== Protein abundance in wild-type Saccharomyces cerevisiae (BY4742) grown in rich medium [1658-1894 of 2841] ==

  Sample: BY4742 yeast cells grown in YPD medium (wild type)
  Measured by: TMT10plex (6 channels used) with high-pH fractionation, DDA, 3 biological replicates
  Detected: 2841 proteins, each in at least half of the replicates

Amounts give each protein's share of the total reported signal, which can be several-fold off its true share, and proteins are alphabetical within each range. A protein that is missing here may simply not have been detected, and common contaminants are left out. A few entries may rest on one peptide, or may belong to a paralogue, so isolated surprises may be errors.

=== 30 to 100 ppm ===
Acyl-CoA-binding protein (ACB1); Assembly chaperone of RPL4 (ACL4); Altered inheritance of mitochondria protein 18, mitochondrial (AIM18); Altered inheritance of mitochondria protein 6 (AIM6); Mannan polymerase II complex ANP1 subunit (ANP1); Actin-related protein 2/3 complex subunit 4 (ARC19); Alcohol O-acetyltransferase 2 (ATF2); Autophagy-related protein 27 (ATG27); Periplasmic acid trehalase ATH1 (ATH1); NADPH-dependent 1-acyldihydroxyacetone phosphate reductase (AYR1); BolA-like protein 1 (BOL1); Geranylgeranyl pyrophosphate synthase BTS1 (BTS1); Bud site selection protein 14 (BUD14); Inhibitory regulator protein BUD2/CLA2 (BUD2); Bud site selection protein 20 (BUD20); 18S rRNA (guanine(1575)-N(7))-methyltransferase (BUD23); EKC/KEOPS complex subunit BUD32 (BUD32); Phosphopantothenate--cysteine ligase CAB2 (CAB2); Chromatin assembly factor 1 subunit B (CAC2).
Cell division control protein 31 (CDC31); Ubiquitin-conjugating enzyme E2-34 kDa (CDC34); General negative regulator of transcription subunit 2 (CDC36); mRNA-capping enzyme subunit alpha (CEG1); Protein CFT1 (CFT1); Chromo domain-containing protein 1 (CHD1); Phosphatidylethanolamine N-methyltransferase (CHO2); Casein kinase II subunit beta (CKB1); Choline kinase (CKI1); MIOREX complex component 2 (COQ11); Exosome complex component CSL4 (CSL4); DNA polymerase alpha-binding protein (CTF4); Cytochrome c isoform 2 (CYC7); Deoxycytidylate deaminase (DCD1); mRNA-decapping enzyme subunit 1 (DCP1); DnaJ-like protein 1 (DJP1); Protein DOM34 (DOM34); Peroxiredoxin DOT5 (DOT5); DNA damage response protein kinase DUN1 (DUN1).
Protein EAP1 (EAP1); Putative ATP-dependent RNA helicase ECM32 (ECM32); Elongator complex protein 4 (ELP4); ER membrane protein complex subunit 1 (EMC1); Sodium/potassium exporting P-type ATPase 2 (ENA2); Delta(24(24(1)))-sterol reductase ERG4 (ERG4); Endoplasmic reticulum vesicle protein 25 (ERV25); EST/SMG-like protein 2 (ESL2); Glucan 1,3-beta-glucosidase 2 (EXG2); ATP synthase assembly factor FMC1, mitochondrial (FMC1); Protein adenylyltransferase SelO, mitochondrial (FMP40); Oxaloacetate tautomerase FMP41, mitochondrial (FMP41); Polyamine oxidase FMS1 (FMS1); Sideroflexin FSF1 (FSF1); Protein FYV8 (FYV8); Glutathione-specific gamma-glutamylcyclotransferase (GCG1); Golgi to ER traffic protein 4 (GET4); mRNA export factor GLE2 (GLE2); Glycine--tRNA ligase 2 (GRS2).
Monothiol glutaredoxin-7 (GRX7); Probable GTPase-activating protein GYL1 (GYL1); HDA1 complex subunit 3 (HDA3); E3 ubiquitin-protein ligase HEL2 (HEL2); Histidinol-phosphatase (HIS2); High mobility group protein 1 (HMO1); Bis(5'-adenosyl)-triphosphatase (HNT2); DNA mismatch repair protein HSM3 (HSM3); Low-affinity glucose transporter HXT1 (HXT1); High-affinity glucose transporter HXT2 (HXT2); IME2-dependent-signaling protein (IDS2); mRNA stability protein IGO2 (IGO2); Elongator complex protein 5 (IKI1); Inosine-5'-monophosphate dehydrogenase 2 (IMD2); Large ribosomal subunit protein mL49 (IMG2); Uncharacterized ATP-dependent helicase IRC5 (IRC5); Cohesin subunit SCC3 (IRR1); Protein ISD11 (ISD11); ISWI chromatin-remodeling complex ATPase ISW1 (ISW1).
Intrastrand cross-link recognition protein (IXR1); J protein JJJ1 (JJJ1); Kelch repeat-containing protein 1 (KEL1); Serine/threonine-protein kinase KIN28 (KIN28); Probable mannosyltransferase KTR4 (KTR4); Membrane-anchored lipid-binding protein LAM1 (LAM1); U3 small nucleolar ribonucleoprotein protein LCP5 (LCP5); Octanoyltransferase, mitochondrial (LIP2); Lipoyl synthase, mitochondrial (LIP5); Protein LSM12 (LSM12); LSM complex subunit LSM6 (LSM6); Target of rapamycin complex subunit LST8 (LST8); Riboflavin transporter MCH5 (MCH5); Protein kinase MCK1 (MCK1); Pheromone receptor transcription factor (MCM1); Minichromosome maintenance protein 10 (MCM10); DNA replication licensing factor MCM6 (MCM6); Ubiquitin-like protein MDY2 (MDY2); S-methyl-5'-thioadenosine phosphorylase (MEU1).
THO complex subunit MFT1 (MFT1); Large ribosomal subunit protein mL67 (MHR1); Mitochondrial intermembrane space import and assembly protein 40 (MIA40); Myosin light chain 1 (MLC1); Protein disulfide isomerase MPD2 (MPD2); Protein MRH1 (MRH1); Small ribosomal subunit protein mS27 (MRP13); Small ribosomal subunit protein bS1m (MRP51); Large ribosomal subunit protein mL58 (MRPL20); Large ribosomal subunit protein mL40 (MRPL28); Large ribosomal subunit protein uL24m (MRPL40); Small ribosomal subunit protein uS5m (MRPS5); eRF1 methyltransferase catalytic subunit MTQ2 (MTQ2); H/ACA ribonucleoprotein complex non-core subunit NAF1 (NAF1); NAP1-binding protein 2 (NBP2); Endonuclease NBR9 (NBR9); Negative cofactor 2 complex subunit beta (NCB2); Non-classical export protein 2 (NCE102); Non-histone protein 10 (NHP10).
Deaminated glutathione amidase (NIT2); 20S-pre-rRNA D-site endonuclease NOB1 (NOB1); Protein NRD1 (NRD1); Nucleoporin NUP85 (NUP85); Acyl-CoA desaturase 1 (OLE1); Pleckstrin homology domain protein OPY1 (OPY1); OTU domain-containing protein 2 (OTU2); Protease B inhibitor 2 (PBI2); Protein PBP4 (PBP4); Pyruvate dehydrogenase complex protein X component, mitochondrial (PDX1); Vacuolar membrane protein PEP3 (PEP3); Phosphate metabolism protein 8 (PHM8); Lysophospholipase 2 (PLB2); Nicotinamide mononucleotide adenylyltransferase (POF1); DNA polymerase epsilon catalytic subunit A (POL2); DNA polymerase delta small subunit (POL31); DNA polymerase delta subunit 3 (POL32); Ribose-phosphate pyrophosphokinase 2 (PRS2); Serine/threonine-protein phosphatase 4 regulatory subunit 2 (PSY4).
Protein phosphatase 2C homolog 1 (PTC1); Serine/threonine-protein kinase PTK2/STK2 (PTK2); Pumilio homology domain family member 4 (PUF4); Flap endonuclease 1 (RAD27); DNA repair and recombination protein RDH54 (RDH54); Resistance to glucose repression protein 1 (REG1); Partitioning protein REP2 (REP2); Protein RER1 (RER1); GTP-binding protein RHO5 (RHO5); Large ribosomal subunit protein uL2m (RML2); Reduced meiotic recombination protein 1 (RMR1); [PIN+] prion protein RNQ1 (RNQ1); ATP-dependent RNA helicase ROK1 (ROK1); DNA-directed RNA polymerase I subunit RPA12 (RPA12); DNA-directed RNA polymerases I and III subunit RPAC2 (RPC19); DNA-directed RNA polymerase III subunit RPC5 (RPC37); Histone deacetylase RPD3 (RPD3); Large ribosomal subunit protein uL24A (RPL26A); Large ribosomal subunit protein eL31A (RPL31A).
Large ribosomal subunit protein eL31B (RPL31B); Large ribosomal subunit protein eL39 (RPL39); Large ribosomal subunit protein uL30B (RPL7B); Large ribosomal subunit protein eL8A (RPL8A); Ribonuclease P/MRP protein subunit RPP1 (RPP1); Small ribosomal subunit protein eS30A (RPS30A); Ribosome quality control complex subunit 1 (RQC1); Ribosome-recycling factor, mitochondrial (RRF1); Chromatin structure-remodeling complex protein RSC3 (RSC3); Chromatin structure-remodeling complex protein RSC6 (RSC6); Small ribosomal subunit protein mS46 (RSM28); GRIP domain-containing protein RUD3 (RUD3); Phosphatidylinositol-3-phosphatase SAC1 (SAC1); S-adenosylmethionine permease SAM3 (SAM3); Protein transport protein SBH1 (SBH1); Succinate dehydrogenase [ubiquinone] cytochrome b subunit, mitochondrial (SDH3); Succinate dehydrogenase [ubiquinone] cytochrome b small subunit, mitochondrial (SDH4); Protein SDS24 (SDS24); Protein translocation protein SEC63 (SEC63).
Eisosome protein SEG1 (SEG1); D-3-phosphoglycerate dehydrogenase 1 (SER3); D-3-phosphoglycerate dehydrogenase 2 (SER33); Chromatin structure-remodeling complex subunit SFH1 (SFH1); Protein SGM1 (SGM1); SWI5-dependent HO expression protein 3 (SHE3); Exosome complex component SKI6 (SKI6); Protein SLM4 (SLM4); Small nuclear ribonucleoprotein-associated protein B (SMB1); Small nuclear ribonucleoprotein Sm D3 (SMD3); Small nuclear ribonucleoprotein G (SMX2); 13 kDa ribonucleoprotein-associated protein (SNU13); SAGA complex subunit SPT7 (SPT7); Protein SQS1 (SQS1); Sec sixty-one protein homolog (SSH1); CAAX prenyl protease 1 (STE24); Cystathionine gamma-synthase (STR2); tRNA-specific adenosine deaminase subunit TAD2 (TAD2); tRNA-specific adenosine deaminase subunit TAD3 (TAD3).
Transcription initiation factor TFIID subunit 2 (TAF2); SAGA complex/transcription factor TFIID complex subunit TAF6 (TAF6); Transcription initiation factor TFIID subunit 7 (TAF7); tRNA threonylcarbamoyladenosine dehydratase 1 (TCD1); Transcription factor tau 95 kDa subunit (TFC1); Hydroxymethylpyrimidine/phosphomethylpyrimidine kinase THI20 (THI20); tRNA wybutosine-synthesizing protein 2 (TRM12); Thioredoxin reductase 2, mitochondrial (TRR2); Trafficking protein particle complex subunit 33 (TRS33); Twinfilin-1 (TWF1); Adenylyltransferase and sulfurtransferase UBA4 (UBA4); SUMO-conjugating enzyme UBC9 (UBC9); Ubiquitin carboxyl-terminal hydrolase 10 (UBP10); Uracil-DNA glycosylase (UNG1); Orotate phosphoribosyltransferase 2 (URA10); Nucleolar pre-ribosomal-associated protein 2 (URB2); Vacuole morphology and inheritance protein 14 (VAC14); Vacuolar import and degradation protein 27 (VID27); V-type proton ATPase subunit F (VMA7).
Vacuolar protein sorting-associated protein 21 (VPS21); Vacuolar protein-sorting-associated protein 24 (VPS24); Vacuolar protein sorting-associated protein 30 (VPS30); Vacuolar protein sorting-associated protein 35 (VPS35); Verprolin (VRP1); YAP1-binding protein 2 (YBP2); Casein kinase I homolog 2 (YCK2); Condensin complex subunit 1 (YCS4); Uncharacterized ABC transporter ATP-binding protein YDR061W (YDR061W); Probable gluconokinase (YDR248C); Uncharacterized protein YFR018C (YFR018C); Uncharacterized protein YGR117C (YGR117C); Uncharacterized protein YGR127W (YGR127W); Putative zinc metalloproteinase YIL108W (YIL108W); Protein YIM1 (YIM1); Monoglyceride lipase (YJU3); Acyl-protein thioesterase 1 (YLR118C); Uncharacterized protein YML108W (YML108W); Uncharacterized membrane protein YML131W (YML131W).
Uncharacterized protein YMR074C (YMR074C); Uncharacterized protein YNL050C (YNL050C); Type 1 phosphatases regulator YPI1 (YPI1); Serine/threonine-protein kinase YPK1 (YPK1); Pyridoxamine 5'-phosphate oxidase homolog (YPR172W); Aspartic proteinase 3 (YPS1); Ypt/Rab-type GTPase YPT7 (YPT7); Y' element ATP-dependent helicase protein 1 copy 3 (YRF1-3); Protein YSY6 (YSY6).